Title: MPP5 – Membrane palmitoylated protein 5 in Sus scrofa [F1SA41]

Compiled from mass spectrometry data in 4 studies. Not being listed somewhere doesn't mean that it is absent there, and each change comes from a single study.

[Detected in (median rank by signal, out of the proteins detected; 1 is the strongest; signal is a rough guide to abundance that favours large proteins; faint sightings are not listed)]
* glomerulus	no. 540 of 1400 (1 study)
* jejunum	no. 2300 of 3500 (1 study)
* cecum	no. 2300 of 3500 (1 study)

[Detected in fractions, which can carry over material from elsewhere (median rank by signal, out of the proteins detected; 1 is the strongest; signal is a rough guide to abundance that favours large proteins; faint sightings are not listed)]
* seminal plasma, extracellular vesicles	no. 290 of 1400 (2 studies, 270 to 310)